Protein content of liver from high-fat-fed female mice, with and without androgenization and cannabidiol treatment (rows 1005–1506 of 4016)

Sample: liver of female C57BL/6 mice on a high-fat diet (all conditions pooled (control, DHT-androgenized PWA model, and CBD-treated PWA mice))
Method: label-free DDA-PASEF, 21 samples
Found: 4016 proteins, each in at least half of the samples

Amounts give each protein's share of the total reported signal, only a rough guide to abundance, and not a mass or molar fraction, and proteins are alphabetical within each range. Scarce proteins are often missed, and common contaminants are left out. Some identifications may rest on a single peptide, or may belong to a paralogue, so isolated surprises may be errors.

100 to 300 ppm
Acaca – Acetyl-CoA carboxylase 1
Acot12 – Acetyl-coenzyme A thioesterase
Acsm5 – Acyl-coenzyme A synthetase ACSM5, mitochondrial
Aimp1 – Aminoacyl tRNA synthase complex-interacting multifunctional protein 1
Aldh5a1 – Succinate-semialdehyde dehydrogenase, mitochondrial
Anxa4 – Annexin A4
Anxa7 – Annexin A7
Ap1b1 – AP-1 complex subunit beta-1
Apex1 – DNA repair nuclease/redox regulator APEX1
Apmap – Adipocyte plasma membrane-associated protein
Atp6v1g1 – V-type proton ATPase subunit G 1
Auh – Methylglutaconyl-CoA hydratase, mitochondrial
Bckdhb – 2-oxoisovalerate dehydrogenase subunit beta, mitochondrial
Blmh – Bleomycin hydrolase
Ccs – Copper chaperone for superoxide dismutase
Cers2 – Ceramide synthase 2
Cmc2 – COX assembly mitochondrial protein 2 homolog
Crip2 – Cysteine-rich protein 2
Crot – Peroxisomal carnitine O-octanoyltransferase
Cyp2b10 – Cytochrome P450 2B10
Cyp2j5 – Cytochrome P450 2J5
Cyp4a12a – Cytochrome P450 4A12A
Dap – Death-associated protein 1
Dhcr7 – 7-dehydrocholesterol reductase
Dnaja2 – DnaJ homolog subfamily A member 2
Dnpep – Aspartyl aminopeptidase
Dpp4 – Dipeptidyl peptidase 4
Dpysl2 – Dihydropyrimidinase-related protein 2
Dync1li1 – Cytoplasmic dynein 1 light intermediate chain 1
Edf1 – Endothelial differentiation-related factor 1
Efhd2 – EF-hand domain-containing protein D2
Egfr – Epidermal growth factor receptor
Eif2s1 – Eukaryotic translation initiation factor 2 subunit 1
Eif3a – Eukaryotic translation initiation factor 3 subunit A
Eif3c – Eukaryotic translation initiation factor 3 subunit C
Eif3k – Eukaryotic translation initiation factor 3 subunit K
Eif4g1 – Eukaryotic translation initiation factor 4 gamma 1
Eif6 – Eukaryotic translation initiation factor 6
Elob – Elongin-B
Erap1 – Endoplasmic reticulum aminopeptidase 1
Fcgrt – IgG receptor FcRn large subunit p51
Fgb – Fibrinogen beta chain
Flna – Filamin-A
Fubp1 – Far upstream element-binding protein 1
Gm2a – Ganglioside GM2 activator
Gnb2 – Guanine nucleotide-binding protein G(I)/G(S)/G(T) subunit beta-2
Hao1 – 2-Hydroxyacid oxidase 1
Hp – Haptoglobin
Hspa4 – Heat shock 70 kDa protein 4
Htra2 – Serine protease HTRA2, mitochondrial
Iars1 – Isoleucine--tRNA ligase, cytoplasmic
Jchain – Immunoglobulin J chain
Kyat1 – Kynurenine--oxoglutarate transaminase 1
Lin7a – Protein lin-7 homolog A
Lta4h – Leukotriene A-4 hydrolase
Mat2a – S-adenosylmethionine synthase isoform type-2
Mbl2 – Mannose-binding protein C
Mccc1 – Methylcrotonoyl-CoA carboxylase subunit alpha, mitochondrial
Mccc2 – Methylcrotonoyl-CoA carboxylase beta chain, mitochondrial
Mix23 – Protein MIX23
Mrpl41 – Large ribosomal subunit protein mL41
Mvp – Major vault protein
Mycbp – c-Myc-binding protein
Mydgf – Myeloid-derived growth factor
Ndufb1 – NADH dehydrogenase [ubiquinone] 1 beta subcomplex subunit 1
Ndufs7 – NADH dehydrogenase [ubiquinone] iron-sulfur protein 7, mitochondrial
Nedd8 – Ubiquitin-like protein NEDD8
Nono – Non-POU domain-containing octamer-binding protein
Ogdh – 2-oxoglutarate dehydrogenase complex component E1
Pafah1b2 – Platelet-activating factor acetylhydrolase IB subunit alpha2
Pals2 – Protein PALS2
Parp1 – Poly [ADP-ribose] polymerase 1
Ppp2r1a – Serine/threonine-protein phosphatase 2A 65 kDa regulatory subunit A alpha isoform
Psmc4 – 26S proteasome regulatory subunit 6B
Psmc5 – 26S proteasome regulatory subunit 8
Rab9a – Ras-related protein Rab-9A
Rbm8a – RNA-binding protein 8A
Rhoa – Transforming protein RhoA
Rpe – Ribulose-phosphate 3-epimerase
Rpl24 – Large ribosomal subunit protein eL24
Rpl29 – Large ribosomal subunit protein eL29
Sars1 – Serine--tRNA ligase, cytoplasmic
Sec13 – Protein SEC13 homolog
Serpina1c – Alpha-1-antitrypsin 1-3
Spcs1 – Signal peptidase complex subunit 1
Srm – Spermidine synthase
Stat1 – Signal transducer and activator of transcription 1
Sult2a1 – Sulfotransferase 2A1
Timm44 – Mitochondrial import inner membrane translocase subunit TIM44
Tmem30a – Cell cycle control protein 50A
Tpm1 – Tropomyosin alpha-1 chain
Ubxn1 – UBX domain-containing protein 1
Uchl3 – Ubiquitin carboxyl-terminal hydrolase isozyme L3
Ufc1 – Ubiquitin-fold modifier-conjugating enzyme 1
Uso1 – General vesicular transport factor p115
Vat1 – Synaptic vesicle membrane protein VAT-1 homolog
Vma21 – Vacuolar ATPase assembly integral membrane protein Vma21
Xylb – Xylulose kinase
Ywhah – 14-3-3 protein eta

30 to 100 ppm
A1cf – APOBEC1 complementation factor
Aadat – Kynurenine/alpha-aminoadipate aminotransferase, mitochondrial
Abcb11 – Bile salt export pump
Abcc6 – ATP-binding cassette sub-family C member 6
Abcf1 – ATP-binding cassette sub-family F member 1
Acad9 – Complex I assembly factor ACAD9, mitochondrial
Acadsb – Short/branched chain specific acyl-CoA dehydrogenase, mitochondrial
Acin1 – Apoptotic chromatin condensation inducer in the nucleus
Acp6 – Lysophosphatidic acid phosphatase type 6
Acsm3 – Acyl-coenzyme A synthetase ACSM3, mitochondrial
Actr2 – Actin-related protein 2
Actr3 – Actin-related protein 3
Afg3l2 – Mitochondrial inner membrane m-AAA protease component AFG3L2
Agpat2 – 1-acyl-sn-glycerol-3-phosphate acyltransferase beta
Ahsg – Alpha-2-HS-glycoprotein
Akt1s1 – Proline-rich AKT1 substrate 1
Amfr – E3 ubiquitin-protein ligase AMFR
Anxa11 – Annexin A11
Anxa3 – Annexin A3
Ap2a1 – AP-2 complex subunit alpha-1
Ap2a2 – AP-2 complex subunit alpha-2
Ap2b1 – AP-2 complex subunit beta
Ap2m1 – AP-2 complex subunit mu
Apeh – Acylamino-acid-releasing enzyme
Apoa5 – Apolipoprotein A-V
Apob – Apolipoprotein B-100
Apool – MICOS complex subunit Mic27
Aprt – Adenine phosphoribosyltransferase
Arf4 – ADP-ribosylation factor 4
Arf6 – ADP-ribosylation factor 6
Arl8b – ADP-ribosylation factor-like protein 8B
Arpc1b – Actin-related protein 2/3 complex subunit 1B
Arpc2 – Actin-related protein 2/3 complex subunit 2
Arpc5l – Actin-related protein 2/3 complex subunit 5-like protein
As3mt – Arsenite methyltransferase
Aspg – 60 kDa lysophospholipase
Asph – Aspartyl/asparaginyl beta-hydroxylase
Atad1 – Outer mitochondrial transmembrane helix translocase
Atg3 – Ubiquitin-like-conjugating enzyme ATG3
Atg7 – Ubiquitin-like modifier-activating enzyme ATG7
Atl3 – Atlastin-3
Atp11c – Phospholipid-transporting ATPase 11C
Atp6v0d1 – V-type proton ATPase subunit d 1
Atp6v1a – V-type proton ATPase catalytic subunit A
Atp6v1f – V-type proton ATPase subunit F
Atxn7l3b – Ataxin-7-like protein 3B
Bag3 – BAG family molecular chaperone regulator 3
Baiap2l1 – BAR/IMD domain-containing adapter protein 2-like 1
Banf1 – Barrier-to-autointegration factor
Bcap31 – B-cell receptor-associated protein 31
Blvra – Biliverdin reductase A
Bnip1 – Vesicle transport protein SEC20
Bola1 – BolA-like protein 1
Bst2 – Bone marrow stromal antigen 2
Btf3 – Transcription factor BTF3
Cacybp – Calcyclin-binding protein
Cap1 – Adenylyl cyclase-associated protein 1
Capza2 – F-actin-capping protein subunit alpha-2
Cars1 – Cysteine--tRNA ligase, cytoplasmic
Casp3 – Caspase-3
Cbr3 – Carbonyl reductase [NADPH] 3
Ccdc47 – PAT complex subunit CCDC47
Cct5 – T-complex protein 1 subunit epsilon
Cd36 – Platelet glycoprotein 4
Cd38 – ADP-ribosyl cyclase/cyclic ADP-ribose hydrolase 1
Cd44 – CD44 antigen
Cd68 – Macrosialin
Cdc42 – Cell division control protein 42 homolog
Cdc5l – Cell division cycle 5-like protein
Cdo1 – Cysteine dioxygenase type 1
Cdv3 – Protein CDV3
Cept1 – Choline/ethanolaminephosphotransferase 1
Ces1c – Carboxylesterase 1C
Cisd2 – CDGSH iron-sulfur domain-containing protein 2
Ckb – Creatine kinase B-type
Clec4f – C-type lectin domain family 4 member F
Clic1 – Chloride intracellular channel protein 1
Clic4 – Chloride intracellular channel protein 4
Clmn – Calmin
Clpp – ATP-dependent Clp protease proteolytic subunit, mitochondrial
Clu – Clusterin
Cluh – Clustered mitochondria protein homolog
Cnpy3 – Protein canopy homolog 3
Cope – Coatomer subunit epsilon
Copg1 – Coatomer subunit gamma-1
Copz1 – Coatomer subunit zeta-1
Coq6 – Ubiquinone biosynthesis monooxygenase COQ6, mitochondrial
Coro1b – Coronin-1B
Cpne3 – Copine-3
Cpsf6 – Cleavage and polyadenylation specificity factor subunit 6
Creld2 – Protein disulfide isomerase Creld2
Crk – Adapter molecule crk
Csde1 – Cold shock domain-containing protein E1
Ctnnd1 – Catenin delta-1
Ctsc – Dipeptidyl peptidase 1
Cxadr – Coxsackievirus and adenovirus receptor homolog
Cyp2a5 – Cytochrome P450 2A5
Cyp2b19 – Cytochrome P450 2B19
Cyp2c40 – Cytochrome P450 2C40
Cyp4a10 – Cytochrome P450 4A10
Cyp4f14 – Leukotriene-B4 omega-hydroxylase 3
Cyp51a1 – Lanosterol 14-alpha demethylase
Cyp8b1 – 7-alpha-hydroxycholest-4-en-3-one 12-alpha-hydroxylase
Dag1 – Dystroglycan 1
Ddah2 – Putative hydrolase DDAH2
Ddb1 – DNA damage-binding protein 1
Ddi2 – Protein DDI1 homolog 2
Ddx1 – ATP-dependent RNA helicase DDX1
Ddx39a – ATP-dependent RNA helicase DDX39A
Ddx3x – ATP-dependent RNA helicase DDX3X
Ddx3y – ATP-dependent RNA helicase DDX3Y
Dek – Protein DEK
Denr – Density-regulated protein
Dglucy – D-glutamate cyclase, mitochondrial
Dnajb4 – DnaJ homolog subfamily B member 4
Dnajb6 – DnaJ homolog subfamily B member 6
Dnajc8 – DnaJ homolog subfamily C member 8
Dpy30 – Protein dpy-30 homolog
Dynlrb1 – Dynein light chain roadblock-type 1
Echdc1 – Ethylmalonyl-CoA decarboxylase
Eea1 – Early endosome antigen 1
Ehd1 – EH domain-containing protein 1
Eif2ak2 – Interferon-induced, double-stranded RNA-activated protein kinase
Eif3e – Eukaryotic translation initiation factor 3 subunit E
Eif3i – Eukaryotic translation initiation factor 3 subunit I
Eif3l – Eukaryotic translation initiation factor 3 subunit L
Eloc – Elongin-C
Emc2 – ER membrane protein complex subunit 2
Emc6 – ER membrane protein complex subunit 6
Eml2 – Echinoderm microtubule-associated protein-like 2
Enpep – Glutamyl aminopeptidase
Entpd5 – Ectonucleoside triphosphate diphosphohydrolase 5
Epb41 – Protein 4.1
Eps15l1 – Epidermal growth factor receptor substrate 15-like 1
Eps8l2 – Epidermal growth factor receptor kinase substrate 8-like protein 2
Erh – Enhancer of rudimentary homolog
Etfrf1 – Electron transfer flavoprotein regulatory factor 1
Eva1a – Protein eva-1 homolog A
Fabp4 – Fatty acid-binding protein, adipocyte
Fads1 – Acyl-CoA (8-3)-desaturase
Fam136a – Protein FAM136A
Fam162a – Protein FAM162A
Farsb – Phenylalanine--tRNA ligase beta subunit
Fdx2 – Ferredoxin-2, mitochondrial
Fech – Ferrochelatase, mitochondrial
Fgf1 – Fibroblast growth factor 1
Fgg – Fibrinogen gamma chain
Fis1 – Mitochondrial fission 1 protein
Fkbp11 – Peptidyl-prolyl cis-trans isomerase FKBP11
Fkbp4 – Peptidyl-prolyl cis-trans isomerase FKBP4
Gaa – Lysosomal alpha-glucosidase
Gabarapl1 – Gamma-aminobutyric acid receptor-associated protein-like 1
Gchfr – GTP cyclohydrolase 1 feedback regulatory protein
Gckr – Glucokinase regulatory protein
Gcn1 – Stalled ribosome sensor GCN1
Gcsh – Glycine cleavage system H protein, mitochondrial
Get3 – ATPase GET3
Gfer – FAD-linked sulfhydryl oxidase ALR
Gjb1 – Gap junction beta-1 protein
Gldc – Glycine dehydrogenase (decarboxylating), mitochondrial
Gls2 – Glutaminase liver isoform, mitochondrial
Gmppb – Mannose-1-phosphate guanylyltransferase catalytic subunit beta
Gnai2 – Guanine nucleotide-binding protein G(i) subunit alpha-2
Gnai3 – Guanine nucleotide-binding protein G(i) subunit alpha-3
Grb2 – Growth factor receptor-bound protein 2
Gsta2 – Glutathione S-transferase A2
H2-Q10 – H-2 class I histocompatibility antigen, Q10 alpha chain
H2az1/H2az2 – Histone H2A.Z
H3-5/H3-3a – Histone H3.3C
Hars1 – Histidine--tRNA ligase, cytoplasmic
Hmga1 – High mobility group protein HMG-I/HMG-Y
Hmgb2 – High mobility group protein B2
Hmgcs1 – Hydroxymethylglutaryl-CoA synthase, cytoplasmic
Hmox2 – Heme oxygenase 2
Hnrnpdl – Heterogeneous nuclear ribonucleoprotein D-like
Hnrnpf – Heterogeneous nuclear ribonucleoprotein F
Hpcal1 – Hippocalcin-like protein 1
Hsd17b11 – Estradiol 17-beta-dehydrogenase 11
Hsd3b5 – NADPH-dependent 3-keto-steroid reductase Hsd3b5
Hsd3b7 – 3 beta-hydroxysteroid dehydrogenase type 7
Hsdl2 – Hydroxysteroid dehydrogenase-like protein 2
Hspa1b/Hspa1a – Heat shock 70 kDa protein 1B
Hspb8 – Heat shock protein beta-8
Htatip2 – Protein HTATIP2
Huwe1 – E3 ubiquitin-protein ligase HUWE1
Iars2 – Isoleucine--tRNA ligase, mitochondrial
Icam1 – Intercellular adhesion molecule 1
Ido2 – Indoleamine 2,3-dioxygenase 2
Ifi35 – Interferon-induced 35 kDa protein homolog
Igbp1 – Immunoglobulin-binding protein 1
Impa1 – Inositol monophosphatase 1
Isoc1 – Isochorismatase domain-containing protein 1
Itpa – Inosine triphosphate pyrophosphatase
Kars1 – Lysine--tRNA ligase
Khdrbs1 – KH domain-containing, RNA-binding, signal transduction-associated protein 1
Kif1c – Kinesin-like protein KIF1C
Kif5b – Kinesin-1 heavy chain
Kpnb1 – Importin subunit beta-1
Larp1 – La-related protein 1
Lars1 – Leucine--tRNA ligase, cytoplasmic
Lgals3 – Galectin-3
Lima1 – LIM domain and actin-binding protein 1
Lipa – Lysosomal acid lipase/cholesteryl ester hydrolase
Lmnb1 – Lamin-B1
Lonp2 – Lon protease homolog 2, peroxisomal
Lrp1 – Prolow-density lipoprotein receptor-related protein 1
Lrpap1 – Alpha-2-macroglobulin receptor-associated protein
Lrpprc – Leucine-rich PPR motif-containing protein, mitochondrial
Lsm6 – U6 snRNA-associated Sm-like protein LSm6
Lsm8 – U6 snRNA-associated Sm-like protein LSm8
Lum – Lumican
Lyrm4 – LYR motif-containing protein 4
Macrod1 – ADP-ribose glycohydrolase MACROD1
Macroh2a1 – Core histone macro-H2A.1
Man2b1 – Lysosomal alpha-mannosidase
Map4 – Microtubule-associated protein 4
Mapk1 – Mitogen-activated protein kinase 1
Mapre1 – Microtubule-associated protein RP/EB family member 1
Mars1 – Methionine--tRNA ligase, cytoplasmic
Mat2b – Methionine adenosyltransferase 2 subunit beta
Matr3 – Matrin-3
Mcee – Methylmalonyl-CoA epimerase, mitochondrial
Mcm2 – DNA replication licensing factor MCM2
Metap2 – Methionine aminopeptidase 2
Mia2 – Melanoma inhibitory activity protein 2
Mia3 – Transport and Golgi organization protein 1 homolog
Mlycd – Malonyl-CoA decarboxylase, mitochondrial
Mmab – Corrinoid adenosyltransferase MMAB
Mpc2 – Mitochondrial pyruvate carrier 2
Mrpl43 – Large ribosomal subunit protein mL43
Mrps23 – Small ribosomal subunit protein mS23
Mrrf – Ribosome-recycling factor, mitochondrial
Mtch2 – Mitochondrial carrier homolog 2
Mtco1 – Cytochrome c oxidase subunit 1
Mtres1 – Mitochondrial transcription rescue factor 1
Mtx1 – Metaxin-1
Mtx2 – Metaxin-2
Naga – Alpha-N-acetylgalactosaminidase
Nags – N-acetylglutamate synthase, mitochondrial
Napa – Alpha-soluble NSF attachment protein
Napg – Gamma-soluble NSF attachment protein
Nars1 – Asparagine--tRNA ligase, cytoplasmic
Nat1 – Arylamine N-acetyltransferase 1
Nat2 – Arylamine N-acetyltransferase 2
Naxd – ATP-dependent (S)-NAD(P)H-hydrate dehydratase
Ncald – Neurocalcin-delta
Ncln – BOS complex subunit NCLN
Ndufa5 – NADH dehydrogenase [ubiquinone] 1 alpha subcomplex subunit 5
Ndufa6 – NADH dehydrogenase [ubiquinone] 1 alpha subcomplex subunit 6
Ndufaf4 – NADH dehydrogenase [ubiquinone] 1 alpha subcomplex assembly factor 4
Nedd4 – E3 ubiquitin-protein ligase NEDD4
Nipsnap3b – Protein NipSnap homolog 3B
Nit1 – Deaminated glutathione amidase
Nmt1 – Glycylpeptide N-tetradecanoyltransferase 1
Nras – GTPase NRas
Nsf – Vesicle-fusing ATPase
Nt5c – 5'(3')-deoxyribonucleotidase, cytosolic type
Nudt12 – NAD-capped RNA hydrolase NUDT12
Nutf2 – Nuclear transport factor 2
Ociad2 – OCIA domain-containing protein 2
Opa1 – Dynamin-like GTPase OPA1, mitochondrial
Otub1 – Ubiquitin thioesterase OTUB1
P01631 – Ig kappa chain V-II region 26-10
Pacsin3 – Protein kinase C and casein kinase II substrate protein 3
Paics – Bifunctional phosphoribosylaminoimidazole carboxylase/phosphoribosylaminoimidazole succinocarboxamide synthetase
Pam16 – Mitochondrial import inner membrane translocase subunit TIM16
Pard3 – Partitioning defective 3 homolog
Pcmt1 – Protein-L-isoaspartate(D-aspartate) O-methyltransferase
Pcyt1a – Choline-phosphate cytidylyltransferase A
Pdcd5 – Programmed cell death protein 5
Pdcd6 – Programmed cell death protein 6
Pex5 – Peroxisomal targeting signal 1 receptor
Pfdn1 – Prefoldin subunit 1
Pfdn6 – Prefoldin subunit 6
Phpt1 – 14 kDa phosphohistidine phosphatase
Pitpnb – Phosphatidylinositol transfer protein beta isoform
Plin2 – Perilipin-2
Plin3 – Perilipin-3
Pon3 – Serum paraoxonase/lactonase 3
Ppm1a – Protein phosphatase 1A
Ppm1b – Protein phosphatase 1B
Ppm1g – Protein phosphatase 1G
Ppp1r7 – Protein phosphatase 1 regulatory subunit 7
Ppp2cb – Serine/threonine-protein phosphatase 2A catalytic subunit beta isoform
Ppt2 – Lysosomal thioesterase PPT2
Preb – Guanine nucleotide-exchange factor SEC12
Prxl2a – Peroxiredoxin-like 2A
Psmb9 – Proteasome subunit beta type-9
Psmc6 – 26S proteasome regulatory subunit 10B
Psmd1 – 26S proteasome non-ATPase regulatory subunit 1
Psmd14 – 26S proteasome non-ATPase regulatory subunit 14
Psmd3 – 26S proteasome non-ATPase regulatory subunit 3
Ptbp2 – Polypyrimidine tract-binding protein 2
Ptpn11 – Tyrosine-protein phosphatase non-receptor type 11
Pxmp4 – Peroxisomal membrane protein 4
Pycr3 – Pyrroline-5-carboxylate reductase 3
Qki – KH domain-containing RNA-binding protein QKI
Rab14 – Ras-related protein Rab-14
Rab2a – Ras-related protein Rab-2A
Rab6a – Ras-related protein Rab-6A
Rabif – Guanine nucleotide exchange factor MSS4
Rac1 – Ras-related C3 botulinum toxin substrate 1
Rad23a – UV excision repair protein RAD23 homolog A
Rap2a – Ras-related protein Rap-2a
Rbbp7 – Histone-binding protein RBBP7
Rbm39 – RNA-binding protein 39
Rbp1 – Retinol-binding protein 1
Rbp4 – Retinol-binding protein 4
Rbpms – RNA-binding protein with multiple splicing
Rdh16 – Retinol dehydrogenase 16
Rer1 – Protein RER1
Rhot1 – Mitochondrial Rho GTPase 1
Rmdn1 – Regulator of microtubule dynamics protein 1
Rmdn2 – Regulator of microtubule dynamics protein 2
Rnaset2a/Rnaset2b – Ribonuclease T2-A
Rpl21 – Large ribosomal subunit protein eL21
Rpl30 – Large ribosomal subunit protein eL30
Rpl32 – Large ribosomal subunit protein eL32
Rpl36 – Large ribosomal subunit protein eL36
Rps17 – Small ribosomal subunit protein eS17
Rtcb – RNA-splicing ligase RtcB homolog
Samm50 – Sorting and assembly machinery component 50 homolog
Scly – Selenocysteine lyase
Scpep1 – Retinoid-inducible serine carboxypeptidase
Scrn2 – Secernin-2
Scrn3 – Secernin-3
Sec22b – Vesicle-trafficking protein SEC22b
Sec61a1 – Protein transport protein Sec61 subunit alpha isoform 1
Sec63 – Translocation protein SEC63 homolog
Selenoo – Protein adenylyltransferase SelO, mitochondrial
Sephs1 – Selenide, water dikinase 1
Septin2 – Septin-2
Serpina1b – Alpha-1-antitrypsin 1-2
Serpina3k – Serine protease inhibitor A3K
Sh3glb1 – Endophilin-B1
Shfl – Shiftless antiviral inhibitor of ribosomal frameshifting protein homolog
Skp1 – S-phase kinase-associated protein 1
Slc38a3 – Sodium-coupled neutral amino acid transporter 3
Slc6a12 – Sodium- and chloride-dependent betaine transporter
Slmap – Sarcolemmal membrane-associated protein
Snf8 – Vacuolar-sorting protein SNF8
Snrnp70 – U1 small nuclear ribonucleoprotein 70 kDa
Snrpa – U1 small nuclear ribonucleoprotein A
Sntb1 – Beta-1-syntrophin
Snx12 – Sorting nexin-12
Soat2 – Sterol O-acyltransferase 2
Sorbs2 – Sorbin and SH3 domain-containing protein 2
Spcs3 – Signal peptidase complex subunit 3
Spta1 – Spectrin alpha chain, erythrocytic 1
Sqor – Sulfide:quinone oxidoreductase, mitochondrial
Srp54 – Signal recognition particle subunit SRP54
Srsf5 – Serine/arginine-rich splicing factor 5
Ssb – Lupus La protein homolog
Stard5 – StAR-related lipid transfer protein 5
Stau1 – Double-stranded RNA-binding protein Staufen homolog 1
Steap4 – Metalloreductase STEAP4
Stoml2 – Stomatin-like protein 2, mitochondrial
Strap – Serine-threonine kinase receptor-associated protein
Stx7 – Syntaxin-7
Sub1 – Activated RNA polymerase II transcriptional coactivator p15
Sult1b1 – Sulfotransferase 1B1
Synj2bp – Synaptojanin-2-binding protein
Tagln – Transgelin
Tapbp – Tapasin
Tcea1 – Transcription elongation factor A protein 1
Thnsl2 – Threonine synthase-like 2
Thrap3 – Thyroid hormone receptor-associated protein 3
Thrsp – Thyroid hormone-inducible hepatic protein
Timm8a1 – Mitochondrial import inner membrane translocase subunit Tim8 A
Tjp1 – Tight junction protein 1
Tjp2 – Tight junction protein 2
Tmem135 – Transmembrane protein 135
Tmem14c – Transmembrane protein 14C
Tmod3 – Tropomodulin-3
Tpd52 – Tumor protein D52
Tpmt – Thiopurine S-methyltransferase
Tpp1 – Tripeptidyl-peptidase 1
Tpt1 – Translationally-controlled tumor protein
Ttll7 – Tubulin polyglutamylase TTLL7
Tubb6 – Tubulin beta-6 chain
U2af1 – Splicing factor U2AF 35 kDa subunit
U2af2 – Splicing factor U2AF 65 kDa subunit
Ube2i – SUMO-conjugating enzyme UBC9
Ube2k – Ubiquitin-conjugating enzyme E2 K
Ube2m – NEDD8-conjugating enzyme Ubc12
Ubr4 – E3 ubiquitin-protein ligase UBR4
Ufd1 – Ubiquitin recognition factor in ER-associated degradation protein 1
Uqcr11 – Cytochrome b-c1 complex subunit 10
Urod – Uroporphyrinogen decarboxylase
Usp14 – Ubiquitin carboxyl-terminal hydrolase 14
Vamp8 – Vesicle-associated membrane protein 8
Vars1 – Valine--tRNA ligase
Vnn1 – Pantetheinase
Vps29 – Vacuolar protein sorting-associated protein 29
Vps33a – Vacuolar protein sorting-associated protein 33A
Vps35 – Vacuolar protein sorting-associated protein 35
Vps4b – Vacuolar protein sorting-associated protein 4B
Vwa5a – von Willebrand factor A domain-containing protein 5A
Yme1l1 – ATP-dependent zinc metalloprotease YME1L1
Ywhaq – 14-3-3 protein theta
Zbtb8os – Protein archease
Znf207 – BUB3-interacting and GLEBS motif-containing protein ZNF207
Znrd2 – Protein ZNRD2